**Scamp2 (Secretory carrier-associated membrane protein 2), Mus musculus**

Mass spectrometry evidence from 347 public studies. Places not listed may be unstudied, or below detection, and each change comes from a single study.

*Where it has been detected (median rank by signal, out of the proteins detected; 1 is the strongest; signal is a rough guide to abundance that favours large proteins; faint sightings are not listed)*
* liver-recruited macrophages: #140 of 4600 (1 study)
* spinal cord macrophages: #400 of 8400 (1 study)
* sperm: #290 of 4200 (3 studies, 74 to 1200)
* cultured microglia: #460 of 7000 (1 study)
* peritoneal macrophages: #530 of 6800 (1 study)
* Hoxb8-derived neutrophils: #670 of 3900 (1 study)
* hematopoietic progenitor cells: #900 of 6600 (1 study)
* blood myeloid cells: #940 of 6000 (1 study)
* marginal zone B cells: #890 of 4900 (1 study)
* proximal colon: #980 of 5900 (1 study)
* splenic marginal zone B cells: #900 of 4900 (1 study)
* bone marrow-derived dendritic cells: #700 of 2900 (2 studies, 350 to 1100)
* Hoxb8 progenitor cells: #910 of 4800 (1 study)
* distal colon: #1100 of 6000 (1 study)
* monocytic MDSCs: #610 of 1900 (1 study)
* ileum: #1100 of 6100 (1 study)
* bone marrow inflammatory monocytes: #1200 of 6700 (1 study)
* pancreatic cancer cells: #1300 of 7100 (1 study)
* subcutaneous adipose tissue: #1500 of 8700 (1 study)
* visceral adipose tissue: #1500 of 8700 (1 study)
* J774A.1 cells: #1400 of 5900 (1 study)
* microglia: #1400 of 6000 (9 studies, middle half 1100 to 1700)
* peritoneal mast cells: #1200 of 4700 (1 study)
* bone marrow: #1400 of 5700 (2 studies, 1300 to 1400)
* GT1-7 cells: #1100 of 3700 (1 study)
* blood basophils: #1100 of 3700 (1 study)
* intestinal epithelial cells: #1600 of 7300 (1 study)
* Paneth cells (Mus musculus with Salmonella enterica): #1300 of 4600 (1 study)
* superior mesenteric artery: #960 of 2400 (1 study)
* paw skin: #1600 of 6900 (2 studies, 1500 to 1800)
* bone marrow-derived macrophages (Mus musculus with Mycobacterium avium): #920 of 2100 (1 study)
* small intestine epithelium: #1300 of 4200 (2 studies, 820 to 1800)
* lineage-negative bone marrow cells: #1300 of 4000 (1 study)
* RAW264.7 cells: #1500 of 5300 (3 studies, 1000 to 2000)
* dorsal root ganglion macrophages: #890 of 1900 (1 study)
* mast cells: #1700 of 6600 (1 study)
* Paneth cells: #1400 of 4600 (1 study)
* alveolar macrophages: #1300 of 4000 (1 study)
* immortalized bone marrow-derived macrophages: #1500 of 5100 (3 studies, 1400 to 1700)
* lung neutrophils: #1300 of 4000 (2 studies, 860 to 1800)
* peritoneal exudate cells: #1500 of 4700 (1 study)
* subcutaneous white adipose tissue: #1800 of 6900 (2 studies, 1400 to 2200)
* bone marrow monocytes: #1400 of 4100 (1 study)
* nucleus pulposus: #1500 of 4300 (1 study)
* podocytes: #1300 of 3500 (1 study)
* pancreatic cancer organoids: #1600 of 5100 (1 study)
* glomerular endothelial cells: #1500 of 4000 (1 study)
* RAW264.7 cells (Mus musculus with Streptococcus suis): #1200 of 2800 (1 study)
* bone marrow-derived dendritic cells (Mus musculus with Murine coronavirus): #1200 of 2600 (1 study)
* gastric epithelial cells: #1600 of 4400 (1 study)
* kidney tubules: #1900 of 6100 (2 studies)
* BMA3.1A7 cells: #1800 of 5500 (1 study)
* bone marrow-derived macrophages: #1700 of 5100 (9 studies, middle half 920 to 2100)
* BV-2 cells: #1900 of 6200 (3 studies, 1600 to 2600)
* round spermatids: #1900 of 6100 (2 studies, 1300 to 2600)
* late 2-cell embryo: #1800 of 5200 (2 studies, 1700 to 1900)
* AML cells: #1900 of 5600 (1 study)
* osteoclasts: #1500 of 3400 (1 study)
* gonadal white adipocytes: #2200 of 7600 (1 study)
* femur: #2000 of 6200 (1 study)
* cortical GFP-negative cells: #1600 of 3900 (2 studies, 950 to 2200)
* mini-oocytes: #2000 of 6000 (1 study)
* Hoxb8-FL cells: #1300 of 2600 (1 study)
* forearm bone: #2100 of 6400 (1 study)
* bone marrow neutrophils: #1600 of 3700 (2 studies, 1300 to 1800)
* testis: #2000 of 5900 (7 studies, 1700 to 6900)
* back skin dermis: #1200 of 1900 (1 study)
* IMG microglial cells: #2300 of 7700 (2 studies, 1800 to 2900)
* synovial fluid cells: #1500 of 3100 (1 study)
* oocytes: #1600 of 3600 (2 studies, 1300 to 1900)
* splenic red pulp macrophages: #2200 of 6400 (1 study)
* ear dermis: #1200 of 2000 (1 study)
* kidney abscess (Mus musculus with Staphylococcus aureus): #1300 of 2100 (1 study)
* kidney (Mus musculus with Mouse kidney parvovirus): #1200 of 2100 (1 study)
* pancreatic islets: #2300 of 7200 (4 studies, 1600 to 2900)
* sciatic nerve: #2300 of 6700 (4 studies, 1900 to 2400)
* reticulocytes: #1200 of 1900 (1 study)
* kidney cortex: #1100 of 1700 (1 study)
* pulmonary artery smooth muscle cells: #1300 of 2200 (1 study)
* glomerulus: #2200 of 6100 (3 studies, 1900 to 3300)
* late 1-cell embryo: #2000 of 5200 (2 studies, 1900 to 2200)
* heart left ventricle: #2000 of 5100 (1 study)
* small cell lung cancer cells: #2200 of 5700 (1 study)
* MII oocytes: #2100 of 5200 (2 studies, 2000 to 2200)
* kidney glomerulus: #2700 of 8800 (1 study)
* mIMCD3 cells: #2100 of 5400 (1 study)
* calvaria: #2000 of 4600 (1 study)
* skeletal muscle: #2500 of 7500 (2 studies, 2400 to 2700)
* CD4+ T cells: #2500 of 7100 (7 studies, 870 to 4700)
* jejunum: #2500 of 6700 (2 studies, 2100 to 2800)
* kidney: #2100 of 5100 (23 studies, middle half 1400 to 2800)
* preosteoclasts: #2200 of 5600 (1 study)
* Neuro-2a cells: #2600 of 7200 (2 studies, 2400 to 2700)
* Pfa1 cells: #1900 of 4100 (1 study)
* cortical thymic epithelial cells: #1600 of 2900 (1 study)
* colon: #1900 of 3900 (9 studies, middle half 1700 to 2000)
* colon epithelium (Mus musculus with Citrobacter rodentium): #2400 of 6300 (1 study)
* full-grown oocytes: #1900 of 3800 (2 studies, 1700 to 2100)
* morula: #2000 of 4300 (2 studies, 1900 to 2200)
* skin: #2300 of 5500 (2 studies, 1500 to 3200)
* primary myoblasts: #2400 of 6000 (1 study)
* pelvis: #2500 of 6100 (1 study)
* intestine: #2800 of 7800 (2 studies, 2700 to 3000)
* stomach: #2900 of 8000 (2 studies, 2800 to 3100)
* calvarial osteoblasts: #2300 of 4800 (1 study)
* pre-B cells: #1800 of 3000 (2 studies, 1500 to 2100)
* Hepa 1-6 cells: #2600 of 6100 (2 studies, 1100 to 4000)
* spleen: #2700 of 6800 (10 studies, middle half 2100 to 3500)
* B cells: #2300 of 4700 (2 studies, 1000 to 3600)
* lung: #2600 of 6000 (14 studies, middle half 1800 to 3500)
* brain endothelial cells: #2400 of 4900 (4 studies, 2000 to 3600)
* leukemia stem cells: #2700 of 6100 (2 studies, 1600 to 3700)
* spinal cord neural stem cells: #2500 of 5400 (1 study)
* thoracic aorta: #3100 of 7900 (1 study)
* cecum: #2300 of 4200 (1 study)
* embryonic stem cells: #2500 of 5000 (6 studies, 1200 to 5600)
* forebrain: #3000 of 7600 (1 study)
* MIN6 cells: #2700 of 5600 (2 studies, 1500 to 3900)
* aorta: #2400 of 4600 (2 studies, 2000 to 2800)
* pericytes: #2500 of 5000 (1 study)
* mesangial cells: #2100 of 3500 (1 study)
* epididymal white adipose tissue: #2800 of 6200 (3 studies, 2500 to 2800)
* lung tumor: #2500 of 5000 (2 studies, 2300 to 2800)
* embryonic fibroblasts: #2800 of 6000 (16 studies, middle half 2200 to 3600)
* neural stem cells: #2300 of 4000 (3 studies, 1900 to 2800)
* prostate: #2000 of 3100 (2 studies, 2000 to 2100)
* Ba/F3 cells: #2700 of 5300 (2 studies, 2200 to 3200)
* spermatogonia: #3100 of 7300 (1 study)
* γδT17 cells: #2900 of 6100 (1 study)
* liver endothelial cells: #2400 of 4100 (1 study)
* blood progenitor cells: #3400 of 8300 (1 study)
* liver sinusoidal endothelial cells: #3000 of 6500 (1 study)
* induced regulatory T cells: #2300 of 3800 (1 study)
* activated B cells: #3300 of 7800 (2 studies, 3100 to 3600)
* dorsal root ganglion: #3400 of 7900 (3 studies, 2700 to 3900)
* CD8+ T cells: #3100 of 6800 (9 studies, middle half 2800 to 4500)
* thymus: #3400 of 7900 (2 studies, 2500 to 4300)
* AML12 cells: #2900 of 5800 (2 studies, 2200 to 3700)
* CLU177 cells: #2500 of 4100 (1 study)
* heart: #2600 of 4300 (10 studies, middle half 2000 to 2800)
* embryo: #2900 of 5400 (2 studies, 2200 to 3600)
* neural progenitor cells: #3200 of 6300 (1 study)
* T cells: #3200 of 6100 (3 studies, 1800 to 3200)
* C2C12 cells: #3200 of 6100 (2 studies, 2300 to 4100)
* muscle stem cells: #3400 of 6900 (1 study)
* pancreas: #3600 of 7400 (2 studies, 2700 to 4500)
* blastocyst: #2800 of 4400 (3 studies, 2200 to 3100)
* cancer-associated fibroblasts: #3100 of 5500 (1 study)
* embryonic cerebral cortex: #3100 of 5300 (1 study)
* intestinal organoids: #3100 of 5300 (2 studies, 2300 to 3900)
* naive CD4+ T cells: #2800 of 4200 (2 studies, 2500 to 3000)
* C2C12 myotubes: #3100 of 5300 (2 studies, 2400 to 3900)
* colon epithelial cells: #2900 of 4700 (5 studies, 930 to 4800)
* activated CD4+ T cells: #2900 of 4600 (2 studies, 2900 to 3000)
* cytotoxic T cells: #3500 of 6700 (4 studies, 2900 to 4100)
* reprogrammed hepatocytes: #2700 of 3800 (1 study)
* MH22a cells: #3500 of 6300 (1 study)
* Th2 cells: #3700 of 7200 (2 studies, 3600 to 3800)
* liver: #3600 of 6600 (10 studies, middle half 3300 to 4300)
* primary neurons: #4300 of 9200 (1 study)
* NIH-3T3 cells: #3200 of 4900 (3 studies, 2600 to 4600)
* left ventricle: #3300 of 5200 (2 studies, 3100 to 3500)
* diaphragm: #3600 of 6100 (1 study)
* spermatocytes: #3900 of 7000 (1 study)
* activated splenocytes: #3300 of 5000 (1 study)
* ovary: #3800 of 6900 (2 studies, 2800 to 4900)
* bEnd.3 cells: #3400 of 5600 (1 study)
* cortical neurons: #3600 of 6000 (1 study)
* right atrium: #3500 of 5500 (1 study)
* left atrium: #3500 of 5500 (1 study)
* brainstem: #3400 of 5000 (2 studies, 2200 to 4500)
* right ventricle: #3400 of 5000 (2 studies, 3300 to 3500)
* cardiac outflow tract: #3800 of 6200 (1 study)
* spinal cord stem cell cultures: #3400 of 4900 (1 study)
* gastruloids: #3600 of 5500 (1 study)
* immortalized macrophages: #3400 of 4900 (1 study)
* cardiomyocytes: #3700 of 5800 (2 studies, 3600 to 3800)
* spleen B cells: #3800 of 5900 (2 studies, 3500 to 4000)
* cerebellum: #3900 of 6200 (2 studies, 3600 to 4200)
* hippocampus: #4100 of 6800 (3 studies, 3500 to 5000)
* fibroblasts: #4400 of 7900 (1 study)
* brain: #4100 of 6600 (9 studies, middle half 3200 to 4400)
* cortex: #4200 of 6700 (1 study)
* LM3 cells: #3900 of 5800 (1 study)
* MutuDC cells: #4100 of 6400 (1 study)
* hippocampal neurons: #4500 of 7300 (2 studies, 4300 to 4600)
* striatum: #4700 of 7800 (1 study)
* tenocytes: #4300 of 6200 (1 study)
* posterior presomitic mesoderm: #4700 of 7400 (1 study)
* lymph node T cells: #4700 of 7000 (1 study)
* retina: #5100 of 7300 (1 study)
* thalamus: #6000 of 8800 (1 study)

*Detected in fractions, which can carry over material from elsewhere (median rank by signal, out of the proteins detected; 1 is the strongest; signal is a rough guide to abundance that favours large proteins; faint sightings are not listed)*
* testis, extracellular vesicles: #53 of 500 (1 study)
* COPI vesicles: #62 of 560 (1 study)
* dental epithelium, nucleus: #220 of 2000 (1 study)
* dental epithelium, cytoplasm: #140 of 790 (1 study)
* RAW264.7 cells, phagosomes: #320 of 2800 (1 study)
* bone marrow-derived macrophages, phagosomes: #360 of 2100 (1 study)
* J774 macrophages, light membranes: #460 of 3100 (1 study)
* splenic dendritic cells, plasma membrane: #320 of 1400 (1 study)
* B16-F1R2 cells, extracellular vesicles: #370 of 1500 (1 study)
* B16-F1 cells, extracellular vesicles: #360 of 1500 (1 study)
* bone marrow, membranes: #940 of 8500 (1 study)
* B16-F10 cells, extracellular vesicles: #420 of 1500 (1 study)
* splenic dendritic cells, intracellular compartment: #410 of 1500 (1 study)
* brain microvessels, microvascular fragments: #1500 of 9100 (1 study)
* mesothelial cells, membranes: #1300 of 6000 (1 study)

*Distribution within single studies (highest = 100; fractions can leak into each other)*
* kidney 100, brain 35, liver 14
* lung 100, kidney 53, spleen 30
* cultured microglia 100, microglia 31, BV-2 cells 15
* kidney 100, brain 58, liver 35
* paw skin 100, sciatic nerve 56, dorsal root ganglion 36, dorsal spinal cord 20
* fractions of neural stem cells: cytosol 100, whole 63, nucleus 17
* fractions of 4T1 cells: 2800 g pellet 100, blebbisomes 83, motile vesicles 60, large extracellular vesicles 53, down to small extracellular vesicles 30

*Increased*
* MYCi361 vs untreated, both activated, in primary B cells from mouse lymph nodes: 1.9x (n=3)
* sorafenib vs DMSO, in C2C12 mouse myotubes: 5.3x (n=3)
* Ant2 knockout vs wild type, in CD8 T cells from spleen of mice: quantified only in Ant2 knockout (n=5)
* lysolecithin lesion at 7 dpi vs no injection, in corpus callosum of mice: 3.3x (n=4)
* lysolecithin lesion at 14 dpi vs no injection, in corpus callosum of mice: 3x (n=5)
* CYLD-deficient vs wild-type, day 3 of reprogramming, in mouse embryonic fibroblasts and early iPSC colonies during reprogramming with Yamanaka factors: 1.5x (n=3)
* Elp3 knockout vs control, both with 50 nM rapamycin, in mouse EPP2 pancreatic cancer cells with doxycycline-induced Cas9: 1.7x (n=5)
* 48 h vs 0 h, in mouse embryonic stem cell-derived gastruloids: 1.8x (n=3)
* 72 h vs 0 h, in mouse embryonic stem cell-derived gastruloids: 1.7x (n=3)
* 6-AN/Cys@ZIF-8 (24 h) vs untreated, in mouse Hepa1-6 hepatoma cells: 1.6x (n=4)
* day 4 neutrophils vs day 0 progenitors, control cells, in neutrophils differentiated from mouse Hoxb8 cells for 4 days vs mouse Hoxb8 cell-derived progenitors, before differentiation: 1.7x (n=3)
* CCl4 vs olive oil control, in liver of male C57BL/6 mice: 1.6x (n=3)
* hepatocyte-specific Atg7 knockout vs control, in cytoplasmic fraction of livers from 3-month-old C57BL/6 mice: 3.1x
* 450 mOsm/l medium vs 350 mOsm/l control, both at 37 °C, in quiescent primary lung fibroblasts from mice, grown to confluence in culture: 1.4x (n=2)
* 32 °C vs 37 °C, both in 350 mOsm/l medium, in quiescent primary lung fibroblasts from mice, grown to confluence in culture: 1.4x (n=2)
* IgE and IL-4 vs untreated, in cultured primary mouse mast cells: 1.7x (n=4)
* osmotic stress (sucrose 450 mosm/L, 24 h) vs control medium, both mock transfected, in mouse embryonic fibroblast (MEF) cells: 3.1x (n=5)
* osmotic stress (sucrose 450 mosm/L, 24 h) vs control medium, both Bpgm knockdown, in mouse embryonic fibroblast (MEF) cells: 2.8x (n=5)
* postnatal day 5 vs day 2, in oocytes isolated from mouse ovaries: 2.8x (n=6)
* postnatal day 15 vs day 10, in oocytes isolated from mouse ovaries: 1.8x (n=6)
* round spermatids vs late diplotene spermatocytes, in sorted male germ cells from mouse testis: 2.3x (n=3)
* 4 weeks vs 1 week of age, in spleen of C57BL/6J mice: 1.5x (n=10)

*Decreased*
* activated vs naive, in primary B cells from mouse lymph nodes: 2x (n=3)
* anti-CD40 + IL-4 (40 h) vs naive, in B cells purified from lymph nodes of adult C57BL/6 mice: 1.7x (n=3)
* anti-IgM + anti-CD40 (40 h) vs naive, in B cells purified from lymph nodes of adult C57BL/6 mice: 1.6x (n=3)
* anti-IgM + anti-CD40 + IL-4 (40 h) vs naive, in B cells purified from lymph nodes of adult C57BL/6 mice: 1.7x (n=3)
* anti-IgM + IL-4 (40 h) vs naive, in B cells purified from lymph nodes of adult C57BL/6 mice: 1.7x (n=3)
* serum/LIF steady state vs 2iL ground state, in mouse E14Tg2a embryonic stem cells: 1.8x (n=3)
* epiblast-like stem cells (72 h) vs 2iL ground state, in mouse E14Tg2a embryonic stem cells: 1.6x (n=3)
* 2iL to serum/LIF for 3 days vs 2iL, in mouse E14Tg2a embryonic stem cells: 1.6x (n=3)
* LPS (24 h) vs untreated, in MARCKS knockout cells, in immortalized mouse macrophages with CRISPR MARCKS knockout: 1.6x (n=3)
* NPLC0393 vs no NPLC0393, both with CCl4, in liver of male C57BL/6 mice: 1.5x (n=3)
* 4 weeks vs 1 week of age, in liver of C57BL/6J mice: 1.7x (n=10)
* Tmem232 knockout vs wild type, in sperm from the cauda epididymis of 8-week-old male mice: 1.8x (n=3)
* Mov10l1 conditional knockout vs littermate control, in testes of adult mice: 1.6x (n=5)

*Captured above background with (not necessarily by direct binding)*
* 10 µM sterculic acid vs vehicle, both after 100 ng/mL LPS for 24 h, in streptavidin pull-downs of biotin-tetrazine clicked proteins from mouse DC2.4 dendritic cells: 2.1x (n=3)
* hydroxylamine-treated vs no-hydroxylamine control, untreated cells, in acyl-biotin exchange pull-downs from immortalized mouse bone marrow-derived macrophages: quantified only in untreated HA+ (n=3)
* hydroxylamine-treated vs no-hydroxylamine control, LPS-stimulated cells, in acyl-biotin exchange pull-downs from immortalized mouse bone marrow-derived macrophages: quantified only in LPS HA+ (n=3)
* ZDHHC20 Y181G vs wild-type ZDHHC20, both with C18-Bz palmitate probe, in probe-labelled protein pull-downs from mouse PDA530 Met pancreatic cancer cells overexpressing ZDHHC20: quantified only in Y181G ZDHHC20 (n=4)

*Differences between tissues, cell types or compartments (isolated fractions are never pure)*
* MoVes vs small EVs, in extracellular vesicles from mouse 4T1 breast cancer cells: 2.3x higher (n=3)
* brain capillary fraction vs whole brain lysate, in Mus musculus: 1.8x higher (n=4)
* isolated brain endothelial cells vs full brain tissue, in Mus musculus: 2.1x higher (n=4)
* GFP-positive interneurons vs GFP-negative cells, both from sham mice, in Mus musculus: 6.5x lower (n=6)
* GFP-positive interneurons vs GFP-negative cells, both sham, in Mus musculus: 2.1x lower (n=6)
* cTECs vs mTECs, in Mus musculus: 1.5x lower (n=3)
* distal vs proximal colon epithelium, in Mus musculus: quantified only in proximal colon (n=4)
* dorsal spinal cord vs dorsal root ganglia, in Mus musculus: 1.7x lower (n=6)
* kidney vs brain, in Mus musculus: 2.8x higher (n=2)
* kidney vs brain, in Mus musculus: 1.7x higher (n=2)
* kidney vs liver, ZT4, in Mus musculus nuclear extract: 5.7x higher (n=3)
* kidney vs liver, ZT10, in Mus musculus nuclear extract: 15x higher (n=3)
* liver vs brain, in Mus musculus: 1.7x lower (n=2)
* lung vs kidney, in Mus musculus: 1.7x higher (n=3)
* lung vs liver, ZT10, in Mus musculus nuclear extract: 5.1x higher (n=3)
* mesangial cells vs endothelial cells, in Mus musculus: 2.1x lower (n=5)
* nucleus vs whole cell input, in mouse neural stem cells: 3.5x lower (n=4)
* nucleus vs cytosol, in mouse neural stem cells: 5.8x lower (n=4)
* TIS vs parental cell lysate, in Mus musculus T-cell blasts: 5.1x higher (n=3)
* exosomes vs parental cell lysate, in Mus musculus T-cell blasts: 7.2x higher (n=3)
* TIS vs parental cell lysate, in Mus musculus T-cell blasts: 6.4x higher (n=3)
* exosomes vs parental cell lysate, in Mus musculus T-cell blasts: 4.9x higher (n=3)
* thymus vs spleen, in Mus musculus: quantified only in spleen (n=3)